## PF3D7_1218800 (Secreted ookinete protein, putative) in Plasmodium falciparum [Q8I5L9]

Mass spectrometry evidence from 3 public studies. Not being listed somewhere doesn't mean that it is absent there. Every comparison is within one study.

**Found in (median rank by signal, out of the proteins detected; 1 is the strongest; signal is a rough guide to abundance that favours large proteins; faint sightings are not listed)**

  stage V gametocytes  no. 390 of 2300 (1 study)
  cultured cells  no. 2600 of 4100 (1 study)

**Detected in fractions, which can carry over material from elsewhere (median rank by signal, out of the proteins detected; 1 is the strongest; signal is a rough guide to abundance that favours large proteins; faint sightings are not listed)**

  gametocytes, 45-60% sucrose fraction  no. 79 of 1700 (1 study)
  gametocytes, 35-45% sucrose fraction  no. 110 of 1700 (1 study)
  gametocytes, 25-35% sucrose fraction  no. 280 of 1600 (1 study)

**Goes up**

  DPL deletion vs wild type, day 6 — Plasmodium falciparum IGP2 gametocytes in cultured human red blood cells — 2× (n=4)
  DPL deletion vs wild type, day 9 — Plasmodium falciparum IGP2 gametocytes in cultured human red blood cells — 2× (n=4)

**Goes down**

  GID1 knockout vs wild type — Plasmodium falciparum parasites in cultured human red blood cells, whole cell lysate — 1.7× (n=5)
  GID2 knockout vs wild type — Plasmodium falciparum parasites in cultured human red blood cells, whole cell lysate — 2.3× (n=5)